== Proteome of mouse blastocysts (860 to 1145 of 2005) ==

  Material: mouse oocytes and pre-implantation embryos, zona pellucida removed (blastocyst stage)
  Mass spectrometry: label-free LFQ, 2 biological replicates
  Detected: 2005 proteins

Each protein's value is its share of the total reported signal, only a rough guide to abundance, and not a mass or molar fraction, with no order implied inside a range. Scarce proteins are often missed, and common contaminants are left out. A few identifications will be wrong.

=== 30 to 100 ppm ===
Abcb7 (Iron-sulfur clusters transporter ABCB7, mitochondrial) [Q61102]; Abcf2 (ATP-binding cassette sub-family F member 2) [Q99LE6]; Acads (Short-chain specific acyl-CoA dehydrogenase, mitochondrial) [Q07417]; Acadvl (Very long-chain specific acyl-CoA dehydrogenase, mitochondrial) [P50544]; Acly (ATP-citrate synthase) [Q91V92]; Aco1 (Cytoplasmic aconitate hydratase) [P28271]; Acot2/Acot1 (Acyl-coenzyme A thioesterase 2, mitochondrial) [Q9QYR9]; Adsl (Adenylosuccinate lyase) [P54822]; Afdn (Afadin) [Q9QZQ1]; Alpl (Alkaline phosphatase, tissue-nonspecific isozyme) [P09242]; Alyref/Alyref2 (THO complex subunit 4) [O08583]; Anln (Anillin) [Q8K298]; Anp32e (Acidic leucine-rich nuclear phosphoprotein 32 family member E) [P97822]; Ap1g1 (AP-1 complex subunit gamma-1) [P22892]; Ap2b1 (AP-2 complex subunit beta) [Q9DBG3]; Arfgef2 (Brefeldin A-inhibited guanine nucleotide-exchange protein 2) [A2A5R2]; Arl1 (ADP-ribosylation factor-like protein 1) [P61211]; Armc10 (Armadillo repeat-containing protein 10) [Q9D0L7]; Arpc3 (Actin-related protein 2/3 complex subunit 3) [Q9JM76]; Atg5 (Autophagy protein 5) [Q99J83]; Atp6v1c1 (V-type proton ATPase subunit C 1) [Q9Z1G3].
Atxn10 (Ataxin-10) [P28658]; Atxn2l (Ataxin-2-like protein) [Q7TQH0]; Bag6 (Large proline-rich protein BAG6) [Q9Z1R2]; Bcas2 (Pre-mRNA-splicing factor SPF27) [Q9D287]; Bcat1 (Branched-chain-amino-acid aminotransferase, cytosolic) [P24288]; Bsg (Basigin) [P18572]; Bub3 (Mitotic checkpoint protein BUB3) [Q9WVA3]; Bzw2 (eIF5-mimic protein 1) [Q91VK1]; Cacybp (Calcyclin-binding protein) [Q9CXW3]; Calcoco2 (Calcium-binding and coiled-coil domain-containing protein 2) [A2A6M5]; Capn1 (Calpain-1 catalytic subunit) [O35350]; Carhsp1 (Calcium-regulated heat stable protein 1) [Q9CR86]; Ccdc6 (Coiled-coil domain-containing protein 6) [D3YZP9]; Cd9 (CD9 antigen) [P40240]; Cdc5l (Cell division cycle 5-like protein) [Q6A068]; Chchd6 (MICOS complex subunit Mic25) [Q91VN4]; Chp1 (Calcineurin B homologous protein 1) [P61022]; Ckap5 (Cytoskeleton-associated protein 5) [A2AGT5]; Clpb (Mitochondrial disaggregase) [Q60649]; Clta (Clathrin light chain A) [O08585]; Cluh (Clustered mitochondria protein homolog) [Q5SW19].
Clybl (Citramalyl-CoA lyase, mitochondrial) [Q8R4N0]; Cmpk1 (UMP-CMP kinase) [Q9DBP5]; Cnn3 (Calponin-3) [Q9DAW9]; Coa3 (Cytochrome c oxidase assembly factor 3 homolog, mitochondrial) [Q9D2R6]; Cope (Coatomer subunit epsilon) [O89079]; Cops2 (COP9 signalosome complex subunit 2) [P61202]; Cops8 (COP9 signalosome complex subunit 8) [Q8VBV7]; Copz1 (Coatomer subunit zeta-1) [P61924]; Cox6b1 (Cytochrome c oxidase subunit 6B1) [P56391]; Crym (Ketimine reductase mu-crystallin) [O54983]; Csde1 (Cold shock domain-containing protein E1) [Q91W50]; Csnk2b (Casein kinase II subunit beta) [P67871]; Ctbp2 (C-terminal-binding protein 2) [P56546]; Ctsa (Lysosomal protective protein) [P16675]; Cul2 (Cullin-2) [Q9D4H8]; Cul5 (Cullin-5) [Q9D5V5]; Cyb5b (Cytochrome b5 type B) [Q9CQX2]; Dad1 (Dolichyl-diphosphooligosaccharide--protein glycosyltransferase subunit DAD1) [P61804]; Ddx18 (ATP-dependent RNA helicase DDX18) [Q8K363]; Ddx6 (Probable ATP-dependent RNA helicase DDX6) [P54823]; Dhfr (Dihydrofolate reductase) [P00375].
Diaph1 (Protein diaphanous homolog 1) [O08808]; Dnaja4 (DnaJ homolog subfamily A member 4) [Q9JMC3]; Dnajb6 (DnaJ homolog subfamily B member 6) [O54946]; Dpp3 (Dipeptidyl peptidase 3) [Q99KK7]; Dppa3 (Developmental pluripotency-associated protein 3) [Q8QZY3]; Drg1 (Developmentally-regulated GTP-binding protein 1) [P32233]; Dtymk (Thymidylate kinase) [P97930]; Dynll2 (Dynein light chain 2, cytoplasmic) [Q9D0M5]; Eci1 (Enoyl-CoA delta isomerase 1, mitochondrial) [P42125]; Edf1 (Endothelial differentiation-related factor 1) [Q9JMG1]; Eif2a (Eukaryotic translation initiation factor 2A) [Q8BJW6]; Eif2b5 (Translation initiation factor eIF2B subunit epsilon) [Q8CHW4]; Eif4b (Eukaryotic translation initiation factor 4B) [Q8BGD9]; Eif4g2 (Eukaryotic translation initiation factor 4 gamma 2) [Q62448]; Eif5b (Eukaryotic translation initiation factor 5B) [Q05D44]; Elavl1 (ELAV-like protein 1) [P70372]; Emg1 (Ribosomal RNA small subunit methyltransferase NEP1) [O35130]; Eml4 (Echinoderm microtubule-associated protein-like 4) [Q3UMY5]; Enpep (Glutamyl aminopeptidase) [P16406]; Esd (S-formylglutathione hydrolase) [Q9R0P3]; Fam151a (Protein FAM151A) [Q8QZW3].
Fasn (Fatty acid synthase) [P19096]; Fbxl20 (F-box/LRR-repeat protein 20) [Q9CZV8]; Fdps (Farnesyl pyrophosphate synthase) [Q920E5]; Fis1 (Mitochondrial fission 1 protein) [Q9CQ92]; Flii (Protein flightless-1 homolog) [Q9JJ28]; Fscn1 (Fascin) [Q61553]; Ftsj3 (pre-rRNA 2'-O-ribose RNA methyltransferase FTSJ3) [Q9DBE9]; Galm (Galactose mutarotase) [Q8K157]; Gart (Trifunctional purine biosynthetic protein adenosine-3) [Q64737]; Gcat (2-amino-3-ketobutyrate coenzyme A ligase, mitochondrial) [O88986]; Gfm1 (Elongation factor G, mitochondrial) [Q8K0D5]; Glmn (Glomulin) [Q8BZM1]; Gmfb (Glia maturation factor beta) [Q9CQI3]; Gnai3 (Guanine nucleotide-binding protein G(i) subunit alpha-3) [Q9DC51]; Gnb1 (Guanine nucleotide-binding protein G(I)/G(S)/G(T) subunit beta-1) [P62874]; Gnl3 (Guanine nucleotide-binding protein-like 3) [Q8CI11]; Gnpda2 (Glucosamine-6-phosphate deaminase 2) [Q9CRC9]; Gpat3 (Glycerol-3-phosphate acyltransferase 3) [Q8C0N2]; Gpx1 (Glutathione peroxidase 1) [P11352]; Gpx4 (Phospholipid hydroperoxide glutathione peroxidase GPX4) [O70325]; Grb2 (Growth factor receptor-bound protein 2) [Q60631].
Gspt1 (Eukaryotic peptide chain release factor GTP-binding subunit ERF3A) [Q8R050]; Gsr (Glutathione reductase, mitochondrial) [P47791]; Gss (Glutathione synthetase) [P51855]; Gyg1 (Glycogenin-1) [Q9R062]; H1-4 (Histone H1.4) [P43274]; Hdac1 (Histone deacetylase 1) [O09106]; Hibadh (3-hydroxyisobutyrate dehydrogenase, mitochondrial) [Q99L13]; Hnrnpdl (Heterogeneous nuclear ribonucleoprotein D-like) [Q9Z130]; Hnrnpul2 (Heterogeneous nuclear ribonucleoprotein U-like protein 2) [Q00PI9]; Htra2 (Serine protease HTRA2, mitochondrial) [Q9JIY5]; Iars2 (Isoleucine--tRNA ligase, mitochondrial) [Q8BIJ6]; Igf2r (Cation-independent mannose-6-phosphate receptor) [Q07113]; Ipo4 (Importin-4) [Q8VI75]; Ipo9 (Importin-9) [Q91YE6]; Ivd (Isovaleryl-CoA dehydrogenase, mitochondrial) [Q9JHI5]; Jup (Junction plakoglobin) [Q02257]; Kbtbd8 (Kelch repeat and BTB domain-containing protein 8) [Q3UQV5]; Kdm2b (Lysine-specific demethylase 2B) [Q6P1G2]; Khdc1c/Khdc1a (KH homology domain-containing protein 1C) [Q4KL78]; Kif5b (Kinesin-1 heavy chain) [Q61768]; Ktn1 (Kinectin) [Q61595].
Lamp2 (Lysosome-associated membrane glycoprotein 2) [P17047]; Lamtor1 (Ragulator complex protein LAMTOR1) [Q9CQ22]; Lars1 (Leucine--tRNA ligase, cytoplasmic) [Q8BMJ2]; Lbr (Delta(14)-sterol reductase LBR) [Q3U9G9]; Letm1 (Mitochondrial proton/calcium exchanger protein) [Q9Z2I0]; Lig1 (DNA ligase 1) [P37913]; Lig3 (DNA ligase 3) [P97386]; Lsm12 (Protein LSM12) [Q9D0R8]; Lsm2 (U6 snRNA-associated Sm-like protein LSm2) [O35900]; Lsm5 (U6 snRNA-associated Sm-like protein LSm5) [P62322]; Lsm6 (U6 snRNA-associated Sm-like protein LSm6) [P62313]; Lypla1 (Acyl-protein thioesterase 1) [P97823]; Manf (Mesencephalic astrocyte-derived neurotrophic factor) [Q9CXI5]; Mapre2 (Microtubule-associated protein RP/EB family member 2) [Q8R001]; Mat2b (Methionine adenosyltransferase 2 subunit beta) [Q99LB6]; Micu2 (Calcium uptake protein 2, mitochondrial) [Q8CD10]; Mif (Macrophage migration inhibitory factor) [P34884]; Mix23 (Protein MIX23) [Q8R3Q6]; Mlec (Malectin) [Q6ZQI3]; Mrpl12 (Large ribosomal subunit protein bL12m) [Q9DB15]; Mrto4 (mRNA turnover protein 4 homolog) [Q9D0I8].
Msn (Moesin) [P26041]; Mtap (S-methyl-5'-thioadenosine phosphorylase) [Q9CQ65]; Mtatp8 (ATP synthase F(0) complex subunit 8) [P03930]; Mthfd1l (Monofunctional C1-tetrahydrofolate synthase, mitochondrial) [Q3V3R1]; Mtrex (Exosome RNA helicase MTR4) [Q9CZU3]; Mtx1 (Metaxin-1) [P47802]; Mtx2 (Metaxin-2) [O88441]; Myh14 (Myosin-14) [Q6URW6]; Naalad2 (N-acetylated-alpha-linked acidic dipeptidase 2) [Q9CZR2]; Naxe (NAD(P)H-hydrate epimerase) [Q8K4Z3]; Ncbp1 (Nuclear cap-binding protein subunit 1) [Q3UYV9]; Ndufv1 (NADH dehydrogenase [ubiquinone] flavoprotein 1, mitochondrial) [Q91YT0]; Ndufv2 (NADH dehydrogenase [ubiquinone] flavoprotein 2, mitochondrial) [Q9D6J6]; Nherf1 (Na(+)/H(+) exchange regulatory cofactor NHE-RF1) [P70441]; Nipsnap1 (Protein NipSnap homolog 1) [O55125]; Nln (Neurolysin, mitochondrial) [Q91YP2]; Nolc1 (Nucleolar and coiled-body phosphoprotein 1) [E9Q5C9]; Npepps (Puromycin-sensitive aminopeptidase) [Q11011]; Nucb1 (Nucleobindin-1) [Q02819]; Numa1 (Nuclear mitotic apparatus protein 1) [E9Q7G0]; Nup93 (Nuclear pore complex protein Nup93) [Q8BJ71].
Ogt (UDP-N-acetylglucosamine--peptide N-acetylglucosaminyltransferase 110 kDa subunit) [Q8CGY8]; Ostf1 (Osteoclast-stimulating factor 1) [Q62422]; P4ha1 (Prolyl 4-hydroxylase subunit alpha-1) [Q60715]; Pbdc1 (Protein PBDC1) [Q9D0B6]; Pcca (Propionyl-CoA carboxylase alpha chain, mitochondrial) [Q91ZA3]; Pccb (Propionyl-CoA carboxylase beta chain, mitochondrial) [Q99MN9]; Pcmt1 (Protein-L-isoaspartate(D-aspartate) O-methyltransferase) [P23506]; Pdhx (Pyruvate dehydrogenase protein X component, mitochondrial) [Q8BKZ9]; Pdlim1 (PDZ and LIM domain protein 1) [O70400]; Pes1 (Pescadillo homolog) [Q9EQ61]; Pfas (Phosphoribosylformylglycinamidine synthase) [Q5SUR0]; Pfdn2 (Prefoldin subunit 2) [O70591]; Pfkl (ATP-dependent 6-phosphofructokinase, liver type) [P12382]; Pgm1 (Phosphoglucomutase-1) [Q9D0F9]; Phf5a (PHD finger-like domain-containing protein 5A) [P83870]; Phpt1 (14 kDa phosphohistidine phosphatase) [Q9DAK9]; Plcd1 (1-phosphatidylinositol 4,5-bisphosphate phosphodiesterase delta-1) [Q8R3B1]; Pls1 (Plastin-1) [Q3V0K9]; Polr1a (DNA-directed RNA polymerase I subunit RPA1) [O35134]; Polr2d (DNA-directed RNA polymerase II subunit RPB4) [Q9D7M8]; Polr2e (DNA-directed RNA polymerases I, II, and III subunit RPABC1) [Q80UW8].
Por (NADPH--cytochrome P450 reductase) [P37040]; Ppid (Peptidyl-prolyl cis-trans isomerase D) [Q9CR16]; Ppm1a (Protein phosphatase 1A) [P49443]; Ppp1cc (Serine/threonine-protein phosphatase PP1-gamma catalytic subunit) [P63087]; Ppp1r7 (Protein phosphatase 1 regulatory subunit 7) [Q3UM45]; Ppp5c (Serine/threonine-protein phosphatase 5) [Q60676]; Prkcsh (Glucosidase 2 subunit beta) [O08795]; Prmt5 (Protein arginine N-methyltransferase 5) [Q8CIG8]; Prpsap2 (Phosphoribosyl pyrophosphate synthase-associated protein 2) [Q8R574]; Psmb2 (Proteasome subunit beta type-2) [Q9R1P3]; Psmd14 (26S proteasome non-ATPase regulatory subunit 14) [O35593]; Psme3 (Proteasome activator complex subunit 3) [P61290]; Pspc1 (Paraspeckle component 1) [Q8R326]; Ptgr1 (Prostaglandin reductase 1) [Q91YR9]; Puf60 (Poly(U)-binding-splicing factor PUF60) [Q3UEB3]; Pum3 (Pumilio homolog 3) [Q8BKS9]; Pura (Transcriptional activator protein Pur-alpha) [P42669]; Pycr3 (Pyrroline-5-carboxylate reductase 3) [Q9DCC4]; Pym1 (Partner of Y14 and mago) [Q8CHP5]; Qdpr (Dihydropteridine reductase) [Q8BVI4]; Rab5a (Ras-related protein Rab-5A) [Q9CQD1].
Rbbp4 (Histone-binding protein RBBP4) [Q60972]; Rbm3 (RNA-binding protein 3) [O89086]; Rbm39 (RNA-binding protein 39) [Q8VH51]; Rbm47 (RNA-binding protein 47) [Q91WT8]; Rbx1 (E3 ubiquitin-protein ligase RBX1) [P62878]; Rcc1 (Regulator of chromosome condensation) [Q8VE37]; Rfk (Riboflavin kinase) [Q8CFV9]; Rida (2-iminobutanoate/2-iminopropanoate deaminase) [P52760]; Rmdn3 (Regulator of microtubule dynamics protein 3) [Q3UJU9]; Rnmt (mRNA cap guanine-N(7) methyltransferase) [Q9D0L8]; Rplp1 (Large ribosomal subunit protein P1) [P47955]; Rrbp1 (Ribosome-binding protein 1) [Q99PL5]; Sall4 (Sal-like protein 4) [Q8BX22]; Sarnp (SAP domain-containing ribonucleoprotein) [Q9D1J3]; Sbds (Ribosome maturation protein SBDS) [P70122]; Scfd1 (Sec1 family domain-containing protein 1) [Q8BRF7]; Sec13 (Protein SEC13 homolog) [Q9D1M0]; Septin7 (Septin-7) [O55131]; Serpinb6 (Serpin B6) [Q60854]; Sf1 (Splicing factor 1) [Q64213]; Shmt2 (Serine hydroxymethyltransferase, mitochondrial) [Q9CZN7].
Slc12a9 (Solute carrier family 12 member 9) [Q99MR3]; Slc25a1 (Tricarboxylate transport protein, mitochondrial) [Q8JZU2]; Slc25a10 (Mitochondrial dicarboxylate carrier) [Q9QZD8]; Slc2a1 (Solute carrier family 2, facilitated glucose transporter member 1) [P17809]; Slc5a6 (Sodium-dependent multivitamin transporter) [Q5U4D8]; Smarca4/Smarca2 (SWI/SNF-related matrix-associated actin-dependent regulator of chromatin subfamily A member 4) [Q3TKT4]; Smc2 (Structural maintenance of chromosomes protein 2) [Q8CG48]; Smc3 (Structural maintenance of chromosomes protein 3) [Q9CW03]; Smu1 (WD40 repeat-containing protein SMU1) [Q3UKJ7]; Snrpg (Small nuclear ribonucleoprotein G) [P62309]; Sptbn1 (Spectrin beta chain, non-erythrocytic 1) [Q62261]; Srpra (Signal recognition particle receptor subunit alpha) [Q9DBG7]; Srrt (Serrate RNA effector molecule homolog) [Q99MR6]; Srsf6 (Serine/arginine-rich splicing factor 6) [Q3TWW8]; Ssb (Lupus La protein homolog) [P32067]; Ssr4 (Translocon-associated protein subunit delta) [Q62186]; Stk24/Stk25 (Serine/threonine-protein kinase 24) [Q99KH8]; Stx12 (Syntaxin-12) [Q9ER00]; Tars1 (Threonine--tRNA ligase 1, cytoplasmic) [Q9D0R2]; Tcea1 (Transcription elongation factor A protein 1) [P10711]; Tcerg1 (Transcription elongation regulator 1) [Q8CGF7].
Tdrp (Testis development-related protein) [Q8C5P7]; Thumpd1 (THUMP domain-containing protein 1) [Q99J36]; Timm23 (Mitochondrial import inner membrane translocase subunit Tim23) [Q9WTQ8]; Timm8a1 (Mitochondrial import inner membrane translocase subunit Tim8 A) [Q9WVA2]; Timm9 (Mitochondrial import inner membrane translocase subunit Tim9) [Q9WV98]; Tjp1 (Tight junction protein 1) [P39447]; Tomm22 (Mitochondrial import receptor subunit TOM22 homolog) [Q9CPQ3]; Tpd52l2 (Tumor protein D54) [Q9CYZ2]; Tra2b (Transformer-2 protein homolog beta) [P62996]; Trim43a (Tripartite motif-containing protein 43A) [Q3TL54]; Trip12 (E3 ubiquitin-protein ligase TRIP12) [G5E870]; Trnt1 (CCA tRNA nucleotidyltransferase 1, mitochondrial) [Q8K1J6]; Ttll12 (Tubulin--tyrosine ligase-like protein 12) [Q3UDE2]; Tuba1a (Tubulin alpha-1A chain) [P68369]; Txndc17 (Thioredoxin domain-containing protein 17) [Q9CQM5]; Txndc5 (Thioredoxin domain-containing protein 5) [Q91W90]; U2af1/U2af1l4 (Splicing factor U2AF 35 kDa subunit) [Q9D883]; Uap1 (UDP-N-acetylhexosamine pyrophosphorylase) [Q91YN5]; Uap1l1 (UDP-N-acetylhexosamine pyrophosphorylase-like protein 1) [Q3TW96]; Ube2l3 (Ubiquitin-conjugating enzyme E2 L3) [P68037]; Ugdh (UDP-glucose 6-dehydrogenase) [O70475].
Umps (Uridine 5'-monophosphate synthase) [P13439]; Uqcrb (Cytochrome b-c1 complex subunit 7) [Q9D855]; Uqcrfs1 (Cytochrome b-c1 complex subunit Rieske, mitochondrial) [Q9CR68]; Usp9x (Ubiquitin carboxyl-terminal hydrolase 9X) [P70398]; Utp15 (U3 small nucleolar RNA-associated protein 15 homolog) [Q8C7V3]; Vbp1 (Prefoldin subunit 3) [P61759]; Vma22 (Vacuolar ATPase assembly protein VMA22) [Q8VE99]; Vps26a (Vacuolar protein sorting-associated protein 26A) [P40336]; Wdr3 (WD repeat-containing protein 3) [Q8BHB4]; Wdr43 (WD repeat-containing protein 43) [Q6ZQL4]; Xpo7 (Exportin-7) [Q9EPK7]; Xrn2 (5'-3' exoribonuclease 2) [Q9DBR1]; Yme1l1 (ATP-dependent zinc metalloprotease YME1L1) [O88967].